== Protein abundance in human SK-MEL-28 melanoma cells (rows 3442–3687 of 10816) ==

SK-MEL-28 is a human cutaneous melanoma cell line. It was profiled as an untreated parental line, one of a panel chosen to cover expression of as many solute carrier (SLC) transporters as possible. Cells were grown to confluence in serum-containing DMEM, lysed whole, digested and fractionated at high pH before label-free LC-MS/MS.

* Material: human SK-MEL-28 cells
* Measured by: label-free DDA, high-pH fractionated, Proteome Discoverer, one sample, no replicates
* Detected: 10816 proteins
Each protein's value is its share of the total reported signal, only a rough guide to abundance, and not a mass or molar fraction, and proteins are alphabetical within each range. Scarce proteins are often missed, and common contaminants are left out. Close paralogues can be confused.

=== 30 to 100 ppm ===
* ACTA2
* ACTR10
* ADO
* AGAP1
* AGGF1
* AKAP17A
* ALG2
* APIP
* ARB2A
* ARGLU1
* ARHGEF12
* ARL8B
* ATAD1
* ATP11A
* ATP2B1
* BABAM2
* BAZ2A
* BDH2
* BLM
* BLTP3A
* BNIP1
* C11orf98
* CAMLG
* CAPN7
* CBX1
* CCDC137
* CCNK
* CD47
* CD74
* CDIPT
* CDK9
* CENPE
* CEP41
* CEP85
* CEPT1
* CHCHD6
* CHPF
* CHUK
* CIRBP
* CLCN3
* CLEC16A
* CNNM3
* COBLL1
* COQ5
* CRIP2
* CRYL1
* CTTNBP2NL
* CUSTOS
* CUX1
* CYB5A
* DCAF7
* DDX28
* DDX49
* DDX55
* DEGS1
* DHODH
* DHX35
* DLGAP5
* DNAAF5
* DNAJB6
* DOCK5
* DOHH
* DRAP1
* DSTYK
* DUS2
* EFL1
* EIF4ENIF1
* ELMOD2
* ENOSF1
* ENY2
* ERCC2
* ERCC6L
* ERI3
* ERLEC1
* EXOSC1
* EXOSC9
* FAM118B
* FBXL18
* FHIP2A
* FLNC
* FMN1
* FNTA
* GAR1
* GDAP2
* GEMIN4
* GHDC
* GMIP
* GNG5
* GOLM2
* GOLPH3
* GOLPH3L
* GPRC5C
* GSDMD
* GSK3A
* GSTM4
* GTF2H1
* HACD2
* HDAC4
* HGH1
* HLA-DRB1
* HPS5
* ICMT
* IMP4
* IMPACT
* IPO8
* IRF2BP2
* ITFG2
* ITPR1
* JADE3
* KANK2
* KCTD5
* KIDINS220
* KIF13B
* KIF1B
* L2HGDH
* LACTB
* LDLR
* LPIN1
* LRCH3
* LRRC57
* LRWD1
* MAP4K4
* MAP4K5
* MAPRE3
* MGAM
* MGAT1
* MGLL
* MIOS
* MLLT1
* MRPL41
* MRPS31
* MRPS6
* MTCL2
* MTPAP
* MVK
* MYD88
* NCBP2
* NCDN
* NDUFB3
* NDUFB6
* NF2
* NFX1
* NHERF2
* NOP9
* NR2C2AP
* NSUN4
* NT5C2
* NT5C3A
* NUCKS1
* NUP210
* ORC5
* OSBPL8
* OTUD4
* PAK1IP1
* PAM16
* PEAK1
* PFDN1
* PFKFB3
* PGK2
* PHPT1
* PIGS
* PIK3CB
* PIK3R2
* PIP5K1A
* PKP4
* PLD1
* PLEKHA2
* POLR2C
* PPOX
* PPP2R1B
* PRIM2
* PSME3IP1
* PSMG1
* PSMG2
* PTCD1
* PTPN9
* PTPRF
* PUM2
* PUS1
* QRSL1
* QTRT2
* RAB13
* RAB9A
* RABEPK
* RANBP9
* RAPGEF6
* RBBP5
* RBCK1
* RBM4
* RIMOC1
* RING1
* RIOK2
* RNF220
* RUFY3
* SACS
* SELENOS
* SEMA4C
* SIRT2
* SLX9
* SMAD2
* SMARCAL1
* SMC5
* SMC6
* SMPD1
* SOWAHC
* SPAG5
* SPRYD7
* SPTBN2
* SRBD1
* SRCAP
* SRGAP2
* SYNE1
* SYNJ2BP
* SYNRG
* TAF6
* TCEAL3
* TEDC1
* THEM6
* THYN1
* TIMP1
* TMED3
* TMEM106B
* TMEM126A
* TMEM245
* TOMM5
* TOMM7
* TP53RK
* TUT4
* TUT7
* UBE2Q1
* UEVLD
* USP34
* USP36
* WDR48
* WDR70
* XPNPEP3
* XPO4
* YIPF5
* ZC3HAV1L
* ZC3HC1
* ZCCHC17
* ZGPAT
* ZNF428
* ZNF462
* ZNF574
* ZNF581